# Protein abundance in whole kidney of wild-type mice [1-392 of 5106]

Kidneys were taken from wild-type mice after perfusion through the heart, homogenized in RIPA buffer, and their proteins measured by tandem mass tag mass spectrometry. These animals served as the controls in a study of PCMT1, an enzyme that repairs isoaspartyl residues that form spontaneously in aging proteins, and its role in kidney fibrosis.

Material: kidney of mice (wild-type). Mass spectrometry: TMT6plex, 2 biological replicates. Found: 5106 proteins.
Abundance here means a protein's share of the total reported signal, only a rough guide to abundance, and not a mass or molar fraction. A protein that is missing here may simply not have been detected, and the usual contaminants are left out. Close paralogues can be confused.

rank,gene_name,description,abundance (%),detected_in
1,Atp5f1b,"ATP synthase F(1) complex catalytic subunit beta, mitochondrial",1.4,2/2
2,Atp5f1a,"ATP synthase F(1) complex subunit alpha, mitochondrial",1,2/2
3,Aldob,Fructose-bisphosphate aldolase B,0.96,2/2
4,Lrp2,Low-density lipoprotein receptor-related protein 2,0.91,2/2
5,Gapdh,Glyceraldehyde-3-phosphate dehydrogenase,0.76,2/2
6,Atp1a1,Sodium/potassium-transporting ATPase subunit alpha-1,0.71,2/2
7,Ldhb,L-lactate dehydrogenase B chain,0.65,2/2
8,Ass1,Argininosuccinate synthase,0.63,2/2
9,Pc,"Pyruvate carboxylase, mitochondrial",0.5,2/2
10,Mdh2,"Malate dehydrogenase, mitochondrial",0.5,2/2
11,Slc25a5,ADP/ATP translocase 2,0.48,2/2
12,Cltc,Clathrin heavy chain 1,0.45,2/2
13,Pgk1,Phosphoglycerate kinase 1,0.44,2/2
14,Slc25a3,Solute carrier family 25 member 3,0.44,2/2
15,Got2,"Aspartate aminotransferase, mitochondrial",0.42,2/2
16,Mdh1,"Malate dehydrogenase, cytoplasmic",0.41,2/2
17,Akr1a1,Aldo-keto reductase family 1 member A1,0.4,2/2
18,Aco2,"Aconitate hydratase, mitochondrial",0.4,2/2
19,Dync1h1,Cytoplasmic dynein 1 heavy chain 1,0.4,2/2
20,Ppia,Peptidyl-prolyl cis-trans isomerase A,0.39,2/2
21,Idh2,"Isocitrate dehydrogenase [NADP], mitochondrial",0.39,2/2
22,Idh1,Isocitrate dehydrogenase [NADP] cytoplasmic,0.39,2/2
23,Acaa2,"3-ketoacyl-CoA thiolase, mitochondrial",0.38,2/2
24,Eno1,Alpha-enolase,0.38,2/2
25,Hspd1,"60 kDa heat shock protein, mitochondrial",0.37,2/2
26,Aadat,"Kynurenine/alpha-aminoadipate aminotransferase, mitochondrial",0.35,2/2
27,Eef2,Elongation factor 2,0.34,2/2
28,Aldh1l1,Cytosolic 10-formyltetrahydrofolate dehydrogenase,0.34,2/2
29,Atp1b1,Sodium/potassium-transporting ATPase subunit beta-1,0.32,2/2
30,Glud1,"Glutamate dehydrogenase 1, mitochondrial",0.32,2/2
31,Sdha,"Succinate dehydrogenase [ubiquinone] flavoprotein subunit, mitochondrial",0.31,2/2
32,Gatm,"Glycine amidinotransferase, mitochondrial",0.31,2/2
33,Prdx1,Peroxiredoxin-1,0.3,2/2
34,Aldh6a1,"Methylmalonate-semialdehyde/malonate-semialdehyde dehydrogenase [acylating], mitochondrial",0.3,2/2
35,Cox4i1,"Cytochrome c oxidase subunit 4 isoform 1, mitochondrial",0.3,2/2
36,Oxct1,"Succinyl-CoA:3-ketoacid coenzyme A transferase 1, mitochondrial",0.3,2/2
37,Lrpprc,"Leucine-rich PPR motif-containing protein, mitochondrial",0.29,2/2
38,Prdx5,"Peroxiredoxin-5, mitochondrial",0.29,2/2
39,Acsm2,"Acyl-coenzyme A synthetase ACSM2, mitochondrial",0.29,2/2
40,Hspa9,"Stress-70 protein, mitochondrial",0.29,2/2
41,Mep1a,Meprin A subunit alpha,0.28,2/2
42,Aco1,Cytoplasmic aconitate hydratase,0.26,2/2
43,Hadha,"Trifunctional enzyme subunit alpha, mitochondrial",0.26,2/2
44,Acadvl,"Very long-chain specific acyl-CoA dehydrogenase, mitochondrial",0.26,2/2
45,Ldha,L-lactate dehydrogenase A chain,0.26,2/2
46,Alb,Albumin,0.25,2/2
47,Hsp90b1,Endoplasmin,0.25,2/2
48,Atp6v1a,V-type proton ATPase catalytic subunit A,0.25,2/2
49,Atp5pb,"ATP synthase peripheral stalk subunit b, mitochondrial",0.25,2/2
50,Calr,Calreticulin,0.24,2/2
51,Slc27a2,Long-chain fatty acid transport protein 2,0.24,2/2
52,Myh9,Myosin-9,0.24,2/2
53,Etfb,Electron transfer flavoprotein subunit beta,0.24,2/2
54,Ndufs1,"NADH-ubiquinone oxidoreductase 75 kDa subunit, mitochondrial",0.24,2/2
55,Pck1,"Phosphoenolpyruvate carboxykinase, cytosolic [GTP]",0.24,2/2
56,Fh,"Fumarate hydratase, mitochondrial",0.23,2/2
57,Sult1d1,Sulfotransferase 1 family member D1,0.23,2/2
58,Sdhb,"Succinate dehydrogenase [ubiquinone] iron-sulfur subunit, mitochondrial",0.23,2/2
59,Ehhadh,Peroxisomal bifunctional enzyme,0.22,2/2
60,Pdia3,Protein disulfide-isomerase A3,0.22,2/2
61,Uqcrc2,"Cytochrome b-c1 complex subunit 2, mitochondrial",0.22,2/2
62,Ezr,Ezrin,0.22,2/2
63,Cycs,"Cytochrome c, somatic",0.22,2/2
64,Cat,Catalase,0.22,2/2
65,Acsl1,Long-chain-fatty-acid--CoA ligase 1,0.22,2/2
66,Scp2,Sterol carrier protein 2,0.21,2/2
67,Mthfd1,"C-1-tetrahydrofolate synthase, cytoplasmic",0.21,2/2
68,Vcp,Transitional endoplasmic reticulum ATPase,0.21,2/2
69,Cs,"Citrate synthase, mitochondrial",0.21,2/2
70,Dld,"Dihydrolipoyl dehydrogenase, mitochondrial",0.21,2/2
71,Cbr1,Carbonyl reductase [NADPH] 1,0.2,2/2
72,P4hb,Protein disulfide-isomerase,0.2,2/2
73,Uqcrc1,"Cytochrome b-c1 complex subunit 1, mitochondrial",0.2,2/2
74,Pdhb,"Pyruvate dehydrogenase E1 component subunit beta, mitochondrial",0.2,2/2
75,Tln1,Talin-1,0.19,2/2
76,Hspa8,Heat shock cognate 71 kDa protein,0.19,2/2
77,Nnt,"NAD(P) transhydrogenase, mitochondrial",0.19,2/2
78,Suclg2,"Succinate--CoA ligase [GDP-forming] subunit beta, mitochondrial",0.19,2/2
79,Aldh4a1,"Delta-1-pyrroline-5-carboxylate dehydrogenase, mitochondrial",0.19,2/2
80,Sord,Sorbitol dehydrogenase,0.19,2/2
81,Aldh2,"Aldehyde dehydrogenase, mitochondrial",0.19,2/2
82,Etfdh,"Electron transfer flavoprotein-ubiquinone oxidoreductase, mitochondrial",0.19,2/2
83,Hba,Hemoglobin subunit alpha,0.19,2/2
84,Pdha1,"Pyruvate dehydrogenase E1 component subunit alpha, somatic form, mitochondrial",0.18,2/2
85,Sardh,"Sarcosine dehydrogenase, mitochondrial",0.18,2/2
86,Tpi1,Triosephosphate isomerase,0.18,2/2
87,Vil1,Villin-1,0.18,2/2
88,Vwa8,von Willebrand factor A domain-containing protein 8,0.18,2/2
89,Hsp90ab1,Heat shock protein HSP 90-beta,0.18,2/2
90,Msn,Moesin,0.18,2/2
91,Flna,Filamin-A,0.18,2/2
92,Hspa5,Endoplasmic reticulum chaperone BiP,0.18,2/2
93,Hadhb,"Trifunctional enzyme subunit beta, mitochondrial",0.17,2/2
94,Atp5f1c,"ATP synthase F(1) complex subunit gamma, mitochondrial",0.17,2/2
95,Tkt,Transketolase,0.17,2/2
96,Cox5b,"Cytochrome c oxidase subunit 5B, mitochondrial",0.17,2/2
97,Flnb,Filamin-B,0.17,2/2
98,Acadm,"Medium-chain specific acyl-CoA dehydrogenase, mitochondrial",0.17,2/2
99,Anxa6,Annexin A6,0.17,2/2
100,Akr1b1,Aldo-keto reductase family 1 member B1,0.17,2/2
101,Calb1,Calbindin,0.17,2/2
102,Cox6c,Cytochrome c oxidase subunit 6C,0.17,2/2
103,Tufm,"Elongation factor Tu, mitochondrial",0.17,2/2
104,Ggt1,Glutathione hydrolase 1 proenzyme,0.17,2/2
105,Idh3a,"Isocitrate dehydrogenase [NAD] subunit alpha, mitochondrial",0.16,2/2
106,Cubn,Cubilin,0.16,2/2
107,Eef1a1,Elongation factor 1-alpha 1,0.16,2/2
108,Echs1,"Enoyl-CoA hydratase, mitochondrial",0.16,2/2
109,Pdzk1,Na(+)/H(+) exchange regulatory cofactor NHE-RF3,0.16,2/2
110,Atp5me,"ATP synthase F(0) complex subunit e, mitochondrial",0.16,2/2
111,Pcca,"Propionyl-CoA carboxylase alpha chain, mitochondrial",0.16,2/2
112,Anpep,Aminopeptidase N,0.16,2/2
113,Acat1,"Acetyl-CoA acetyltransferase, mitochondrial",0.16,2/2
114,Asl,Argininosuccinate lyase,0.15,2/2
115,Sod1,Superoxide dismutase [Cu-Zn],0.15,2/2
116,Atp5po,"ATP synthase peripheral stalk subunit OSCP, mitochondrial",0.15,2/2
117,Myo6,Unconventional myosin-VI,0.15,2/2
118,Pah,Phenylalanine-4-hydroxylase,0.15,2/2
119,Dlst,"Dihydrolipoyllysine-residue succinyltransferase component of 2-oxoglutarate dehydrogenase complex, mitochondrial",0.15,2/2
120,Etfa,"Electron transfer flavoprotein subunit alpha, mitochondrial",0.15,2/2
121,Acss1,"Acetyl-coenzyme A synthetase 2-like, mitochondrial",0.15,2/2
122,Cct8,T-complex protein 1 subunit theta,0.15,2/2
123,Cpt1a,"Carnitine O-palmitoyltransferase 1, liver isoform",0.15,2/2
124,Ndufs2,"NADH dehydrogenase [ubiquinone] iron-sulfur protein 2, mitochondrial",0.14,2/2
125,Anxa5,Annexin A5,0.14,2/2
126,Aldh9a1,4-trimethylaminobutyraldehyde dehydrogenase,0.14,2/2
127,Gdi2,Rab GDP dissociation inhibitor beta,0.14,2/2
128,Aass,"Alpha-aminoadipic semialdehyde synthase, mitochondrial",0.14,2/2
129,Chdh,"Choline dehydrogenase, mitochondrial",0.14,2/2
130,Pgm1,Phosphoglucomutase-1,0.14,2/2
131,Vdac2,Non-selective voltage-gated ion channel VDAC2,0.14,2/2
132,Ndufv1,"NADH dehydrogenase [ubiquinone] flavoprotein 1, mitochondrial",0.14,2/2
133,Ncl,Nucleolin,0.14,2/2
134,Ace,Angiotensin-converting enzyme,0.14,2/2
135,Gpi,Glucose-6-phosphate isomerase,0.14,2/2
136,Hsd17b4,Peroxisomal multifunctional enzyme type 2,0.13,2/2
137,Phb1,Prohibitin 1,0.13,2/2
138,Mtco2,Cytochrome c oxidase subunit 2,0.13,2/2
139,Gstm1,Glutathione S-transferase Mu 1,0.13,2/2
140,Dlat,"Dihydrolipoyllysine-residue acetyltransferase component of pyruvate dehydrogenase complex, mitochondrial",0.13,2/2
141,Vdac1,Non-selective voltage-gated ion channel VDAC1,0.13,2/2
142,Hsp90aa1,Heat shock protein HSP 90-alpha,0.13,2/2
143,Rplp0,Large ribosomal subunit protein uL10,0.13,2/2
144,Ywhae,14-3-3 protein epsilon,0.13,2/2
145,Ywhaz,14-3-3 protein zeta/delta,0.13,2/2
146,Hadh,"Hydroxyacyl-coenzyme A dehydrogenase, mitochondrial",0.13,2/2
147,Sucla2,"Succinate--CoA ligase [ADP-forming] subunit beta, mitochondrial",0.13,2/2
148,Ahcy,Adenosylhomocysteinase,0.13,2/2
149,Hnrnpu,Heterogeneous nuclear ribonucleoprotein U,0.13,2/2
150,Gpd1,"Glycerol-3-phosphate dehydrogenase [NAD(+)], cytoplasmic",0.12,2/2
151,Atp5pd,"ATP synthase peripheral stalk subunit d, mitochondrial",0.12,2/2
152,Taldo1,Transaldolase,0.12,2/2
153,Opa1,"Dynamin-like GTPase OPA1, mitochondrial",0.12,2/2
154,Lap3,Cytosol aminopeptidase,0.12,2/2
155,Esd,S-formylglutathione hydrolase,0.12,2/2
156,Ndufab1,"Acyl carrier protein, mitochondrial",0.12,2/2
157,Grhpr,Glyoxylate reductase/hydroxypyruvate reductase,0.12,2/2
158,Iqgap1,Ras GTPase-activating-like protein IQGAP1,0.12,2/2
159,Fbp1,"Fructose-1,6-bisphosphatase 1",0.11,2/2
160,Rps4x,Small ribosomal subunit protein eS4,0.11,2/2
161,Dbt,"Lipoamide acyltransferase component of branched-chain alpha-keto acid dehydrogenase complex, mitochondrial",0.11,2/2
162,Phb2,Prohibitin-2,0.11,2/2
163,Cpt2,"Carnitine O-palmitoyltransferase 2, mitochondrial",0.11,2/2
164,Ivd,"Isovaleryl-CoA dehydrogenase, mitochondrial",0.11,2/2
165,Acadl,"Long-chain specific acyl-CoA dehydrogenase, mitochondrial",0.11,2/2
166,Ca2,Carbonic anhydrase 2,0.11,2/2
167,Aldoa,Fructose-bisphosphate aldolase A,0.11,2/2
168,Rps3,Small ribosomal subunit protein uS3,0.11,2/2
169,Tkfc,Triokinase/FMN cyclase,0.11,2/2
170,Enpep,Glutamyl aminopeptidase,0.11,2/2
171,Bphl,Serine hydrolase BPHL,0.11,2/2
172,Hnrnpf,Heterogeneous nuclear ribonucleoprotein F,0.11,2/2
173,Pccb,"Propionyl-CoA carboxylase beta chain, mitochondrial",0.11,2/2
174,Got1,"Aspartate aminotransferase, cytoplasmic",0.11,2/2
175,Vcl,Vinculin,0.11,1/2
176,Atp5f1e,"ATP synthase F(1) complex subunit epsilon, mitochondrial",0.11,2/2
177,Mep1b,Meprin A subunit beta,0.11,2/2
178,Pdcd6ip,Programmed cell death 6-interacting protein,0.11,2/2
179,Cryl1,Lambda-crystallin homolog,0.11,2/2
180,Mccc1,"Methylcrotonoyl-CoA carboxylase subunit alpha, mitochondrial",0.11,2/2
181,Slc12a1,Solute carrier family 12 member 1,0.1,2/2
182,Hnrnpa2b1,Heterogeneous nuclear ribonucleoproteins A2/B1,0.1,2/2
183,Lonp1,"Lon protease homolog, mitochondrial",0.1,2/2
184,Cdh16,Cadherin-16,0.1,2/2
185,Miox,Inositol oxygenase,0.1,2/2
186,Uqcrb,Cytochrome b-c1 complex subunit 7,0.1,2/2
187,Arhgdia,Rho GDP-dissociation inhibitor 1,0.1,2/2
188,Cryz,Quinone oxidoreductase,0.1,2/2
189,Rpl7,Large ribosomal subunit protein uL30,0.1,2/2
190,Fabp4,"Fatty acid-binding protein, adipocyte",0.1,2/2
191,Cct5,T-complex protein 1 subunit epsilon,0.1,2/2
192,Suclg1,"Succinate--CoA ligase [ADP/GDP-forming] subunit alpha, mitochondrial",0.1,2/2
193,Clta,Clathrin light chain A,0.1,2/2
194,Pabpc1,Polyadenylate-binding protein 1,0.099,2/2
195,Gss,Glutathione synthetase,0.099,2/2
196,Slc3a2,Amino acid transporter heavy chain SLC3A2,0.098,2/2
197,Cox5a,"Cytochrome c oxidase subunit 5A, mitochondrial",0.098,2/2
198,Slc25a4,ADP/ATP translocase 1,0.097,2/2
199,Anxa2,Annexin A2,0.097,2/2
200,Slc25a11,Mitochondrial 2-oxoglutarate/malate carrier protein,0.097,2/2
201,Oat,"Ornithine aminotransferase, mitochondrial",0.096,2/2
202,Ndufa10,"NADH dehydrogenase [ubiquinone] 1 alpha subcomplex subunit 10, mitochondrial",0.096,2/2
203,Aldh8a1,2-aminomuconic semialdehyde dehydrogenase,0.096,2/2
204,Slc25a12,"Electrogenic aspartate/glutamate antiporter SLC25A12, mitochondrial",0.095,2/2
205,Rps2,Small ribosomal subunit protein uS5,0.095,2/2
206,Lmnb1,Lamin-B1,0.094,2/2
207,Rps3a,Small ribosomal subunit protein eS1,0.094,2/2
208,Idh3g,"Isocitrate dehydrogenase [NAD] subunit gamma 1, mitochondrial",0.094,2/2
209,Aifm1,"Apoptosis-inducing factor 1, mitochondrial",0.094,2/2
210,Slc25a13,"Electrogenic aspartate/glutamate antiporter SLC25A13, mitochondrial",0.094,2/2
211,Aldh7a1,Alpha-aminoadipic semialdehyde dehydrogenase,0.094,2/2
212,Slc25a10,Mitochondrial dicarboxylate carrier,0.094,2/2
213,Dars1,"Aspartate--tRNA ligase, cytoplasmic",0.093,2/2
214,Fasn,Fatty acid synthase,0.093,2/2
215,Apeh,Acylamino-acid-releasing enzyme,0.093,2/2
216,Canx,Calnexin,0.093,2/2
217,Hgd,"Homogentisate 1,2-dioxygenase",0.092,2/2
218,Bdh2,Dehydrogenase/reductase SDR family member 6,0.092,2/2
219,Rpl6,Large ribosomal subunit protein eL6,0.091,2/2
220,Acly,ATP-citrate synthase,0.091,2/2
221,Trap1,"Heat shock protein 75 kDa, mitochondrial",0.091,2/2
222,Glyat,Glycine N-acyltransferase,0.091,2/2
223,Abcd3,ATP-binding cassette sub-family D member 3,0.09,2/2
224,Actn4,Alpha-actinin-4,0.088,2/2
225,Slc23a1,Solute carrier family 23 member 1,0.088,2/2
226,Uba1,Ubiquitin-like modifier-activating enzyme 1,0.088,2/2
227,Atp5mg,"ATP synthase F(0) complex subunit g, mitochondrial",0.088,2/2
228,Bcat2,"Branched-chain-amino-acid aminotransferase, mitochondrial",0.088,2/2
229,Mme,Neprilysin,0.088,2/2
230,Hspa4,Heat shock 70 kDa protein 4,0.087,2/2
231,Gatd3,"Glutamine amidotransferase-like class 1 domain-containing protein 3, mitochondrial",0.087,2/2
232,Lrba,Lipopolysaccharide-responsive and beige-like anchor protein,0.087,2/2
233,Dbi,Acyl-CoA-binding protein,0.087,2/2
234,Por,NADPH--cytochrome P450 reductase,0.086,2/2
235,Rida,2-iminobutanoate/2-iminopropanoate deaminase,0.086,2/2
236,Qdpr,Dihydropteridine reductase,0.086,2/2
237,Hdlbp,Vigilin,0.086,2/2
238,Shmt2,"Serine hydroxymethyltransferase, mitochondrial",0.086,2/2
239,Acad10,Acyl-CoA dehydrogenase family member 10,0.085,2/2
240,Ndufa9,"NADH dehydrogenase [ubiquinone] 1 alpha subcomplex subunit 9, mitochondrial",0.085,2/2
241,Hnrnpk,Heterogeneous nuclear ribonucleoprotein K,0.085,2/2
242,Rpn1,Dolichyl-diphosphooligosaccharide--protein glycosyltransferase subunit 1,0.085,2/2
243,Vim,Vimentin,0.085,2/2
244,Rack1,Small ribosomal subunit protein RACK1,0.085,2/2
245,Q91V76,Ester hydrolase C11orf54 homolog,0.084,2/2
246,Cct2,T-complex protein 1 subunit beta,0.084,2/2
247,Nampt,Nicotinamide phosphoribosyltransferase,0.084,2/2
248,Ndrg1,Protein NDRG1,0.083,2/2
249,Gcdh,"Glutaryl-CoA dehydrogenase, mitochondrial",0.083,2/2
250,Atp5f1d,"ATP synthase F(1) complex subunit delta, mitochondrial",0.083,2/2
251,Keg1,Glycine N-acyltransferase-like protein Keg1,0.082,2/2
252,Fmo1,Flavin-containing monooxygenase 1,0.082,2/2
253,Prdx6,Peroxiredoxin-6,0.082,2/2
254,Ces1d,Carboxylesterase 1D,0.082,2/2
255,Gstm5,Glutathione S-transferase Mu 5,0.081,2/2
256,Mccc2,"Methylcrotonoyl-CoA carboxylase beta chain, mitochondrial",0.081,2/2
257,Papss2,Bifunctional 3'-phosphoadenosine 5'-phosphosulfate synthase 2,0.081,2/2
258,Xylb,Xylulose kinase,0.081,2/2
259,Thnsl2,Threonine synthase-like 2,0.08,2/2
260,Cand1,Cullin-associated NEDD8-dissociated protein 1,0.08,2/2
261,Gsta4,Glutathione S-transferase A4,0.08,2/2
262,Ndufa8,NADH dehydrogenase [ubiquinone] 1 alpha subcomplex subunit 8,0.08,2/2
263,Dstn,Destrin,0.08,2/2
264,Alpl,"Alkaline phosphatase, tissue-nonspecific isozyme",0.079,2/2
265,Dhrs4,Dehydrogenase/reductase SDR family member 4,0.079,2/2
266,Hyou1,Hypoxia up-regulated protein 1,0.078,2/2
267,Nherf1,Na(+)/H(+) exchange regulatory cofactor NHE-RF1,0.078,2/2
268,Abat,"4-aminobutyrate aminotransferase, mitochondrial",0.078,2/2
269,Pcbd1,Pterin-4-alpha-carbinolamine dehydratase,0.078,2/2
270,Txn,Thioredoxin,0.078,2/2
271,Copa,Coatomer subunit alpha,0.078,2/2
272,Itga6,Integrin alpha-6,0.078,2/2
273,Fermt2,Fermitin family homolog 2,0.077,2/2
274,Park7,Parkinson disease protein 7 homolog,0.077,2/2
275,Wdr1,WD repeat-containing protein 1,0.077,2/2
276,Rpl13a,Large ribosomal subunit protein uL13,0.077,2/2
277,Paics,Bifunctional phosphoribosylaminoimidazole carboxylase/phosphoribosylaminoimidazole succinocarboxamide synthetase,0.077,2/2
278,Acadsb,"Short/branched chain specific acyl-CoA dehydrogenase, mitochondrial",0.077,2/2
279,Me1,NADP-dependent malic enzyme,0.076,2/2
280,Clybl,"Citramalyl-CoA lyase, mitochondrial",0.076,2/2
281,Pipox,Peroxisomal sarcosine oxidase,0.076,2/2
282,Acad8,"Isobutyryl-CoA dehydrogenase, mitochondrial",0.076,2/2
283,Acy1,Aminoacylase-1,0.076,2/2
284,Ppib,Peptidyl-prolyl cis-trans isomerase B,0.075,2/2
285,Sod2,"Superoxide dismutase [Mn], mitochondrial",0.075,2/2
286,Csad,Cysteine sulfinic acid decarboxylase,0.075,2/2
287,Eprs1,Bifunctional glutamate/proline--tRNA ligase,0.075,2/2
288,Acot13,Acyl-coenzyme A thioesterase 13,0.075,2/2
289,Arpc2,Actin-related protein 2/3 complex subunit 2,0.075,2/2
290,St13,Hsc70-interacting protein,0.074,2/2
291,Actr3,Actin-related protein 3,0.074,2/2
292,Atp6v1c1,V-type proton ATPase subunit C 1,0.074,2/2
293,Pdia4,Protein disulfide-isomerase A4,0.074,2/2
294,Cfl1,Cofilin-1,0.074,2/2
295,Xpnpep1,Xaa-Pro aminopeptidase 1,0.074,2/2
296,Cyc1,"Cytochrome c1, heme protein, mitochondrial",0.074,2/2
297,Cct3,T-complex protein 1 subunit gamma,0.073,2/2
298,Cth,Cystathionine gamma-lyase,0.073,2/2
299,Mtarc2,Mitochondrial amidoxime reducing component 2,0.073,2/2
300,Decr1,"2,4-dienoyl-CoA reductase [(3E)-enoyl-CoA-producing], mitochondrial",0.073,2/2
301,Nipsnap1,Protein NipSnap homolog 1,0.072,2/2
302,Ap2a2,AP-2 complex subunit alpha-2,0.072,2/2
303,Tpmt,Thiopurine S-methyltransferase,0.072,2/2
304,Eif3a,Eukaryotic translation initiation factor 3 subunit A,0.072,2/2
305,Shmt1,"Serine hydroxymethyltransferase, cytosolic",0.072,2/2
306,Rpl3,Large ribosomal subunit protein uL3,0.072,2/2
307,Ephx2,Bifunctional epoxide hydrolase 2,0.071,2/2
308,Tuba4a,Tubulin alpha-4A chain,0.071,2/2
309,Ddb1,DNA damage-binding protein 1,0.071,2/2
310,Cct4,T-complex protein 1 subunit delta,0.071,2/2
311,Uap1l1,UDP-N-acetylhexosamine pyrophosphorylase-like protein 1,0.071,2/2
312,Ddx1,ATP-dependent RNA helicase DDX1,0.071,2/2
313,Eef1g,Elongation factor 1-gamma,0.071,2/2
314,Gsta3,Glutathione S-transferase A3,0.07,2/2
315,Anxa4,Annexin A4,0.07,2/2
316,Tagln2,Transgelin-2,0.07,2/2
317,Tmt1b,Thiol S-methyltransferase TMT1B,0.069,2/2
318,Lta4h,Leukotriene A-4 hydrolase,0.069,2/2
319,Ugt1a2,UDP-glucuronosyltransferase 1-2,0.069,2/2
320,Pgd,"6-phosphogluconate dehydrogenase, decarboxylating",0.069,2/2
321,Col14a1,Collagen alpha-1(XIV) chain,0.069,2/2
322,Susd2,Sushi domain-containing protein 2,0.069,2/2
323,Gpx1,Glutathione peroxidase 1,0.069,2/2
324,Tcp1,T-complex protein 1 subunit alpha,0.069,2/2
325,Amacr,Alpha-methylacyl-CoA racemase,0.068,2/2
326,Bpnt1,"3'(2'),5'-bisphosphate nucleotidase 1",0.068,2/2
327,Prdx2,Peroxiredoxin-2,0.068,2/2
328,Npepps,Puromycin-sensitive aminopeptidase,0.068,2/2
329,Gm2a,Ganglioside GM2 activator,0.068,2/2
330,Hnrnpm,Heterogeneous nuclear ribonucleoprotein M,0.067,2/2
331,Cct7,T-complex protein 1 subunit eta,0.067,2/2
332,Ndufa4,Cytochrome c oxidase subunit NDUFA4,0.067,2/2
333,Acsm1,"Acyl-coenzyme A synthetase ACSM1, mitochondrial",0.067,2/2
334,Rdx,Radixin,0.067,2/2
335,Rpl4,Large ribosomal subunit protein uL4,0.067,2/2
336,Snd1,Staphylococcal nuclease domain-containing protein 1,0.066,2/2
337,Lrpap1,Alpha-2-macroglobulin receptor-associated protein,0.066,2/2
338,Rars1,"Arginine--tRNA ligase, cytoplasmic",0.066,2/2
339,Acads,"Short-chain specific acyl-CoA dehydrogenase, mitochondrial",0.066,2/2
340,Atp6v1b2,"V-type proton ATPase subunit B, brain isoform",0.066,2/2
341,Ndufa6,NADH dehydrogenase [ubiquinone] 1 alpha subcomplex subunit 6,0.066,2/2
342,Letm1,Mitochondrial proton/calcium exchanger protein,0.066,2/2
343,Eea1,Early endosome antigen 1,0.066,2/2
344,Ap2b1,AP-2 complex subunit beta,0.066,2/2
345,Hspe1,"10 kDa heat shock protein, mitochondrial",0.065,2/2
346,Rps11,Small ribosomal subunit protein uS17,0.065,2/2
347,Abhd14b,Putative protein-lysine deacylase ABHD14B,0.065,2/2
348,Cndp2,Cytosolic non-specific dipeptidase,0.065,2/2
349,Ddah1,"N(G),N(G)-dimethylarginine dimethylaminohydrolase 1",0.065,2/2
350,Psmc2,26S proteasome regulatory subunit 7,0.065,2/2
351,Tf,Serotransferrin,0.065,2/2
352,Mmut,"Methylmalonyl-CoA mutase, mitochondrial",0.065,2/2
353,Stip1,Stress-induced-phosphoprotein 1,0.065,2/2
354,Ndufb9,NADH dehydrogenase [ubiquinone] 1 beta subcomplex subunit 9,0.064,2/2
355,Cox6b1,Cytochrome c oxidase subunit 6B1,0.064,2/2
356,Adh1,Alcohol dehydrogenase 1,0.064,2/2
357,Hnrnpd,Heterogeneous nuclear ribonucleoprotein D0,0.064,2/2
358,Sult1c2,Sulfotransferase 1C2,0.064,2/2
359,Rps9,Small ribosomal subunit protein uS4,0.063,2/2
360,Adh5,Alcohol dehydrogenase class-3,0.063,2/2
361,Pls1,Plastin-1,0.063,2/2
362,Akr7a2,Aflatoxin B1 aldehyde reductase member 2,0.063,2/2
363,Ndufa12,NADH dehydrogenase [ubiquinone] 1 alpha subcomplex subunit 12,0.063,2/2
364,Pter,N-acetyltaurine hydrolase,0.063,2/2
365,Ilk,Scaffold protein ILK,0.063,2/2
366,Myl6,Myosin light polypeptide 6,0.063,2/2
367,Acad9,"Complex I assembly factor ACAD9, mitochondrial",0.062,2/2
368,Ak3,"GTP:AMP phosphotransferase AK3, mitochondrial",0.062,2/2
369,Bdh1,"D-beta-hydroxybutyrate dehydrogenase, mitochondrial",0.062,2/2
370,Atp6v1h,V-type proton ATPase subunit H,0.062,2/2
371,Clic4,Chloride intracellular channel protein 4,0.062,2/2
372,Xpnpep2,Xaa-Pro aminopeptidase 2,0.062,2/2
373,Pacsin2,Protein kinase C and casein kinase substrate in neurons protein 2,0.062,2/2
374,Ndufb10,NADH dehydrogenase [ubiquinone] 1 beta subcomplex subunit 10,0.062,2/2
375,Scin,Scinderin,0.061,2/2
376,Iqgap2,Ras GTPase-activating-like protein IQGAP2,0.061,2/2
377,Iars2,"Isoleucine--tRNA ligase, mitochondrial",0.061,2/2
378,Rpl30,Large ribosomal subunit protein eL30,0.061,2/2
379,Sdhd,"Succinate dehydrogenase [ubiquinone] cytochrome b small subunit, mitochondrial",0.06,2/2
380,Dpp4,Dipeptidyl peptidase 4,0.06,2/2
381,Acox2,Peroxisomal acyl-coenzyme A oxidase 2,0.06,2/2
382,Dhx9,ATP-dependent RNA helicase A,0.06,2/2
383,Fah,Fumarylacetoacetase,0.06,2/2
384,Cotl1,Coactosin-like protein,0.06,2/2
385,Adk,Adenosine kinase,0.06,2/2
386,Rps15a,Small ribosomal subunit protein uS8,0.059,2/2
387,Hibch,"3-hydroxyisobutyryl-CoA hydrolase, mitochondrial",0.059,2/2
388,Auh,"Methylglutaconyl-CoA hydratase, mitochondrial",0.059,2/2
389,Syncrip,Heterogeneous nuclear ribonucleoprotein Q,0.059,2/2
390,Samm50,Sorting and assembly machinery component 50 homolog,0.059,2/2
391,Ctsd,Cathepsin D,0.059,2/2
392,Atp6v0a4,V-type proton ATPase 116 kDa subunit a 4,0.059,2/2

The most abundant proteins are typical of the proximal tubule, including megalin (Lrp2), aldolase B, meprin A, glycine amidinotransferase (Gatm), Acsm2 and the fatty acid transporter Slc27a2, together with the Na+/K+-ATPase that drives tubular reabsorption. Mitochondrial ATP synthase, TCA cycle and fatty acid oxidation enzymes are prominent, in line with the high oxidative metabolism of tubular cells. Albumin ranks below many cellular proteins, consistent with perfusion having removed much of the blood. Values are each protein's share of the total measured signal, not absolute amounts.